Title: Proteome of human blood-derived macrophages cultured alone (rows 1–281 of 3375)

Human macrophages derived from blood were grown in culture on their own. They serve as the baseline for a co-culture model in which macrophages are combined with breast cancer tumoroids, three-dimensional tumour cell cultures that normally lack immune cells. Macrophages are phagocytic innate immune cells that shape tumour growth and treatment response.

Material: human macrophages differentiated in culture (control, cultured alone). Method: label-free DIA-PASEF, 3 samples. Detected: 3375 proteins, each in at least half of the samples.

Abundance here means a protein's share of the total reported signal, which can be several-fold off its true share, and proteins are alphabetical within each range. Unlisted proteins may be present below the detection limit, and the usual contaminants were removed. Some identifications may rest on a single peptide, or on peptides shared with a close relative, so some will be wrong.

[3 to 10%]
symbol	accession	protein
ACTB/ACTG1	P60709	Actin, cytoplasmic 1

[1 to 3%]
symbol	accession	protein
ANXA5	P08758	Annexin A5
ATP5F1A	P25705	ATP synthase F(1) complex subunit alpha, mitochondrial
CTSB	P07858	Cathepsin B
H2AZ1/H2AZ2	P0C0S5	Histone H2A.Z
H4C1	P62805	Histone H4
PKM	P14618	Pyruvate kinase PKM
VIM	P08670	Vimentin

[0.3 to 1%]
symbol	accession	protein_name
ALDH1A1	P00352	Aldehyde dehydrogenase 1A1
ALDOA	P04075	Fructose-bisphosphate aldolase A
ANXA2	P07355	Annexin A2
ARF3/ARF1	P61204	ADP-ribosylation factor 3
ASAH1	Q13510	Acid ceramidase
ATP5F1B	P06576	ATP synthase F(1) complex subunit beta, mitochondrial
CTSD	P07339	Cathepsin D
EEF1A1/EEF1A1P5	P68104	Elongation factor 1-alpha 1
EEF2	P13639	Elongation factor 2
ENO1	P06733	Alpha-enolase
FBP1	P09467	Fructose-1,6-bisphosphatase 1
GAPDH	P04406	Glyceraldehyde-3-phosphate dehydrogenase
GPNMB	Q14956	Transmembrane glycoprotein NMB
GSN	P06396	Gelsolin
H2BC12/H2BC12L/H2BC5/…	O60814	Histone H2B type 1-K
HLA-DPB1	P04440	HLA class II histocompatibility antigen, DP beta 1 chain
HSP90AB1	P08238	Heat shock protein HSP 90-beta
HSPA5	P11021	Endoplasmic reticulum chaperone BiP
HSPA8	P11142	Heat shock cognate 71 kDa protein
IDH2	P48735	Isocitrate dehydrogenase [NADP], mitochondrial
LAMP2	P13473	Lysosome-associated membrane glycoprotein 2
LCP1	P13796	Plastin-2
LDHB	P07195	L-lactate dehydrogenase B chain
MT-CO2	P00403	Cytochrome c oxidase subunit 2
MYH9	P35579	Myosin-9
NCEH1	Q6PIU2	Neutral cholesterol ester hydrolase 1
PDIA3	P30101	Protein disulfide-isomerase A3
PPIA	P62937	Peptidyl-prolyl cis-trans isomerase A
PRDX1	Q06830	Peroxiredoxin-1
RHOA	P61586	Transforming protein RhoA
SLC25A3	Q00325	Solute carrier family 25 member 3
TPM3	P06753	Tropomyosin alpha-3 chain
TRAP1	Q12931	Heat shock protein 75 kDa, mitochondrial
TUBA1C	Q9BQE3	Tubulin alpha-1C chain
TYMP	P19971	Thymidine phosphorylase
VAT1	Q99536	Synaptic vesicle membrane protein VAT-1 homolog
WARS1	P23381	Tryptophan--tRNA ligase, cytoplasmic

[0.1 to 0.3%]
gene_name	protein_id	description
ACO2	Q99798	Aconitate hydratase, mitochondrial
ACSL1	P33121	Long-chain-fatty-acid--CoA ligase 1
ACTN1	P12814	Alpha-actinin-1
ACTN4	O43707	Alpha-actinin-4
ACTR2	P61160	Actin-related protein 2
ACTR3	P61158	Actin-related protein 3
ANXA1	P04083	Annexin A1
ANXA4	P09525	Annexin A4
ANXA6	P08133	Annexin A6
APMAP	Q9HDC9	Adipocyte plasma membrane-associated protein
ARL6IP5	O75915	PRA1 family protein 3
ARPC4	P59998	Actin-related protein 2/3 complex subunit 4
ATP5PB	P24539	ATP synthase peripheral stalk subunit b, mitochondrial
ATP6V0D1	P61421	V-type proton ATPase subunit d 1
ATP6V1A	P38606	V-type proton ATPase catalytic subunit A
ATP6V1B2	P21281	V-type proton ATPase subunit B, brain isoform
ATP6V1E1	P36543	V-type proton ATPase subunit E 1
CALR	P27797	Calreticulin
CAPG	P40121	Macrophage-capping protein
CAPZA1	P52907	F-actin-capping protein subunit alpha-1
CAPZB	P47756	F-actin-capping protein subunit beta
CCT8	P50990	T-complex protein 1 subunit theta
CFL1	P23528	Cofilin-1
CLIC1	O00299	Chloride intracellular channel protein 1
CLTC	Q00610	Clathrin heavy chain 1
CNDP2	Q96KP4	Cytosolic non-specific dipeptidase
COL4A5	P29400	Collagen alpha-5(IV) chain
COPA	P53621	Coatomer subunit alpha
CORO1A	P31146	Coronin-1A
COX4I1	P13073	Cytochrome c oxidase subunit 4 isoform 1, mitochondrial
CS	O75390	Citrate synthase, mitochondrial
CTSZ	Q9UBR2	Cathepsin Z
CYP27A1	Q02318	Sterol 26-hydroxylase, mitochondrial
DAD1	P61803	Dolichyl-diphosphooligosaccharide--protein glycosyltransferase subunit DAD1
EEF1G	P26641	Elongation factor 1-gamma
ERP44	Q9BS26	Endoplasmic reticulum resident protein 44
FERMT3	Q86UX7	Fermitin family homolog 3
FLNA	P21333	Filamin-A
FTL	P02792	Ferritin light chain
G6PD	P11413	Glucose-6-phosphate 1-dehydrogenase
GBP1	P32455	Guanylate-binding protein 1
GIMAP4	Q9NUV9	GTPase IMAP family member 4
GNAI2	P04899	Guanine nucleotide-binding protein G(i) subunit alpha-2
GPD2	P43304	Glycerol-3-phosphate dehydrogenase, mitochondrial
GSTO1	P78417	Glutathione S-transferase omega-1
HADHB	P55084	Trifunctional enzyme subunit beta, mitochondrial
HK1	P19367	Hexokinase-1
HLA-B	P01889	HLA class I histocompatibility antigen, B alpha chain
HLA-C	P10321	HLA class I histocompatibility antigen, C alpha chain
HNRNPA2B1	P22626	Heterogeneous nuclear ribonucleoproteins A2/B1
HSP90AA1	P07900	Heat shock protein HSP 90-alpha
HSP90B1	P14625	Endoplasmin
HSPA6	P17066	Heat shock 70 kDa protein 6
HSPA9	P38646	Stress-70 protein, mitochondrial
IDO1	P14902	Indoleamine 2,3-dioxygenase 1
IQGAP1	P46940	Ras GTPase-activating-like protein IQGAP1
ITGB2	P05107	Integrin beta-2
KCTD12	Q96CX2	BTB/POZ domain-containing protein KCTD12
LAMA1	P25391	Laminin subunit alpha-1
LAMB1	P07942	Laminin subunit beta-1
LAMP1	P11279	Lysosome-associated membrane glycoprotein 1
LYZ	P61626	Lysozyme C
M6PR	P20645	Cation-dependent mannose-6-phosphate receptor
ME2	P23368	NAD-dependent malic enzyme, mitochondrial
MSN	P26038	Moesin
MYL9	P24844	Myosin regulatory light polypeptide 9
MYOF	Q9NZM1	Myoferlin
P4HB	P07237	Protein disulfide-isomerase
PCK2	Q16822	Phosphoenolpyruvate carboxykinase [GTP], mitochondrial
PDIA6	Q15084	Protein disulfide-isomerase A6
PGD	P52209	6-phosphogluconate dehydrogenase, decarboxylating
PHB1	P35232	Prohibitin 1
PHB2	Q99623	Prohibitin-2
PRDX6	P30041	Peroxiredoxin-6
PSMB1	P20618	Proteasome subunit beta type-1
PSME2	Q9UL46	Proteasome activator complex subunit 2
PTGES3	Q15185	Prostaglandin E synthase 3
PTPRC	P08575	Receptor-type tyrosine-protein phosphatase C
RAB1B	Q9H0U4	Ras-related protein Rab-1B
RAC2	P15153	Ras-related C3 botulinum toxin substrate 2
RACK1	P63244	Small ribosomal subunit protein RACK1
RNH1	P13489	Ribonuclease inhibitor
RPL10A	P62906	Large ribosomal subunit protein uL1
RPL13	P26373	Large ribosomal subunit protein eL13
RPL36	Q9Y3U8	Large ribosomal subunit protein eL36
RPN1	P04843	Dolichyl-diphosphooligosaccharide--protein glycosyltransferase subunit 1
RPS18	P62269	Small ribosomal subunit protein uS13
RPS27A	P62979	Ubiquitin-ribosomal protein eS31 fusion protein
RPS9	P46781	Small ribosomal subunit protein uS4
RPSA	P08865	Small ribosomal subunit protein uS2
RTN4	Q9NQC3	Reticulon-4
SAMHD1	Q9Y3Z3	Deoxynucleoside triphosphate triphosphohydrolase SAMHD1
SCARB2	Q14108	Lysosome membrane protein 2
SFXN3	Q9BWM7	Sideroflexin-3
SLC25A5	P05141	ADP/ATP translocase 2
SQOR	Q9Y6N5	Sulfide:quinone oxidoreductase, mitochondrial
STAT1	P42224	Signal transducer and activator of transcription 1-alpha/beta
STOM	P27105	Stomatin
STT3A	P46977	Dolichyl-diphosphooligosaccharide--protein glycosyltransferase subunit STT3A
TAP1	Q03518	Antigen peptide transporter 1
TAP2	Q03519	Antigen peptide transporter 2
TAPBP	O15533	Tapasin
TFRC	P02786	Transferrin receptor protein 1
TKT	P29401	Transketolase
TMEM109	Q9BVC6	Voltage-gated monoatomic cation channel TMEM109
TPP1	O14773	Tripeptidyl-peptidase 1
TUBB	P07437	Tubulin beta chain
TUBB4A	P04350	Tubulin beta-4A chain
TUFM	P49411	Elongation factor Tu, mitochondrial
UBA1	P22314	Ubiquitin-like modifier-activating enzyme 1
VCP	P55072	Transitional endoplasmic reticulum ATPase
VDAC2	P45880	Non-selective voltage-gated ion channel VDAC2
YWHAE	P62258	14-3-3 protein epsilon
ZNF541	Q9H0D2	Zinc finger protein 541

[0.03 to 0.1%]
gene	accession	name
AKR1A1	P14550	Aldo-keto reductase family 1 member A1
ALDH2	P05091	Aldehyde dehydrogenase, mitochondrial
ANPEP	P15144	Aminopeptidase N
ANXA11	P50995	Annexin A11
APOE	P02649	Apolipoprotein E
APRT	P07741	Adenine phosphoribosyltransferase
ARPC2	O15144	Actin-related protein 2/3 complex subunit 2
ATP1A1	P05023	Sodium/potassium-transporting ATPase subunit alpha-1
ATP2A2	P16615	Sarcoplasmic/endoplasmic reticulum calcium ATPase 2
ATP5MF	P56134	ATP synthase F(0) complex subunit f, mitochondrial
BCAP31	P51572	B-cell receptor-associated protein 31
BSG	P35613	Basigin
C5AR1	P21730	C5a anaphylatoxin chemotactic receptor 1
CALM1/CALM2/CALM3	P0DP23	Calmodulin-1
CALU	O43852	Calumenin
CANX	P27824	Calnexin
CAPN1	P07384	Calpain-1 catalytic subunit
CBR1	P16152	Carbonyl reductase [NADPH] 1
CD14	P08571	Monocyte differentiation antigen CD14
CD63	P08962	CD63 antigen
CD74	P04233	HLA class II histocompatibility antigen gamma chain
CHI3L1	P36222	Chitinase-3-like protein 1
CHIT1	Q13231	Chitotriosidase-1
CISD2	Q8N5K1	CDGSH iron-sulfur domain-containing protein 2
COPB1	P53618	Coatomer subunit beta
COPB2	P35606	Coatomer subunit beta'
CORO1B	Q9BR76	Coronin-1B
CSTF3	Q12996	Cleavage stimulation factor subunit 3
CTSS	P25774	Cathepsin S
CYB5R3	P00387	NADH-cytochrome b5 reductase 3
CYRIB	Q9NUQ9	CYFIP-related Rac1 interactor B
DDOST	P39656	Dolichyl-diphosphooligosaccharide--protein glycosyltransferase 48 kDa subunit
EIF4A1	P60842	Eukaryotic initiation factor 4A-I
EPHX1	P07099	Epoxide hydrolase 1
ERO1A	Q96HE7	ERO1-like protein alpha
EZR	P15311	Ezrin
FBP2	O00757	Fructose-1,6-bisphosphatase isozyme 2
FTH1	P02794	Ferritin heavy chain
FUCA1	P04066	Tissue alpha-L-fucosidase
GANAB	Q14697	Neutral alpha-glucosidase AB
GBP5	Q96PP8	Guanylate-binding protein 5
GLUD1	P00367	Glutamate dehydrogenase 1, mitochondrial
GNS	P15586	N-acetylglucosamine-6-sulfatase
GOT2	P00505	Aspartate aminotransferase, mitochondrial
GPI	P06744	Glucose-6-phosphate isomerase
GUSB	P08236	Beta-glucuronidase
H3-7	Q5TEC6	Histone H3-7
HK3	P52790	Hexokinase-3
HLA-DRA	P01903	HLA class II histocompatibility antigen, DR alpha chain
HLA-DRB1	P01911	HLA class II histocompatibility antigen, DRB1 beta chain
HNRNPH1	P31943	Heterogeneous nuclear ribonucleoprotein H
HSD17B4	P51659	Peroxisomal multifunctional enzyme type 2
HSPD1	P10809	60 kDa heat shock protein, mitochondrial
ICAM1	P05362	Intercellular adhesion molecule 1
IMMT	Q16891	MICOS complex subunit MIC60
ITGAM	P11215	Integrin alpha-M
ITGAX	P20702	Integrin alpha-X
KPNB1	Q14974	Importin subunit beta-1
L3MBTL3	Q96JM7	Lethal(3)malignant brain tumor-like protein 3
LAMB4	A4D0S4	Laminin subunit beta-4
LAP3	P28838	Cytosol aminopeptidase
LDHA	P00338	L-lactate dehydrogenase A chain
LMAN1	P49257	Protein ERGIC-53
LMNA	P02545	Prelamin-A/C
LTA4H	P09960	Leukotriene A-4 hydrolase
MAPK1	P28482	Mitogen-activated protein kinase 1
MDH1	P40925	Malate dehydrogenase, cytoplasmic
MDH2	P40926	Malate dehydrogenase, mitochondrial
MLEC	Q14165	Malectin
MTCH2	Q9Y6C9	Mitochondrial carrier homolog 2
MVP	Q14764	Major vault protein
MYH10	P35580	Myosin-10
NAGK	Q9UJ70	N-acetyl-D-glucosamine kinase
NCF2	P19878	Neutrophil cytosol factor 2
NIPSNAP2	O75323	Protein NipSnap homolog 2
NME2	P22392	Nucleoside diphosphate kinase B
NSF	P46459	Vesicle-fusing ATPase
OGDH	Q02218	2-oxoglutarate dehydrogenase complex component E1
PA2G4	Q9UQ80	Proliferation-associated protein 2G4
PDCD6IP	Q8WUM4	Programmed cell death 6-interacting protein
PGAM1	P18669	Phosphoglycerate mutase 1
PGK1	P00558	Phosphoglycerate kinase 1
PGLS	O95336	6-phosphogluconolactonase
PLD3	Q8IV08	5'-3' exonuclease PLD3
PLEC	Q15149	Plectin
PRDX3	P30048	Thioredoxin-dependent peroxide reductase, mitochondrial
PRKCSH	P14314	Glucosidase 2 subunit beta
PSAP	P07602	Prosaposin
PSMA1	P25786	Proteasome subunit alpha type-1
PSMA4	P25789	Proteasome subunit alpha type-4
PSMB2	P49721	Proteasome subunit beta type-2
PSME1	Q06323	Proteasome activator complex subunit 1
RAB11B	Q15907	Ras-related protein Rab-11B
RAB7A	P51149	Ras-related protein Rab-7a
RAN	P62826	GTP-binding nuclear protein Ran
RAP1A	P62834	Ras-related protein Rap-1A
RNPEP	Q9H4A4	Aminopeptidase B
RPL14	P50914	Large ribosomal subunit protein eL14
RPL15	P61313	Large ribosomal subunit protein eL15
RPL23A	P62750	Large ribosomal subunit protein uL23
RPL3	P39023	Large ribosomal subunit protein uL3
RPL6	Q02878	Large ribosomal subunit protein eL6
RPL7	P18124	Large ribosomal subunit protein uL30
RPS3	P23396	Small ribosomal subunit protein uS3
RPS5	P46782	Small ribosomal subunit protein uS7
SEC11A	P67812	Signal peptidase complex catalytic subunit SEC11A
SHMT2	P34897	Serine hydroxymethyltransferase, mitochondrial
SLC25A20	O43772	Mitochondrial carnitine/acylcarnitine carrier protein
SLC25A24	Q6NUK1	Mitochondrial adenyl nucleotide antiporter SLC25A24
SND1	Q7KZF4	Staphylococcal nuclease domain-containing protein 1
SRSF6	Q13247	Serine/arginine-rich splicing factor 6
STIP1	P31948	Stress-induced-phosphoprotein 1
TCP1	P17987	T-complex protein 1 subunit alpha
TLN1	Q9Y490	Talin-1
TMEM33	P57088	Transmembrane protein 33
TMX1	Q9H3N1	Thioredoxin-related transmembrane protein 1
TRPC4	Q9UBN4	Short transient receptor potential channel 4
TSPO	P30536	Translocator protein
UQCRC1	P31930	Cytochrome b-c1 complex subunit 1, mitochondrial
UQCRC2	P22695	Cytochrome b-c1 complex subunit 2, mitochondrial
VPS35	Q96QK1	Vacuolar protein sorting-associated protein 35
YWHAZ	P63104	14-3-3 protein zeta/delta

Lysosomal and phagocytic machinery is prominent, including cathepsins B and D, LAMP2, acid ceramidase and beta-glucuronidase, alongside the leukocyte actin-bundling protein plastin-2 and the class II antigen-presenting molecule HLA-DP. GPNMB and neutral cholesterol ester hydrolase 1 are typical of cultured, lipid-handling macrophages.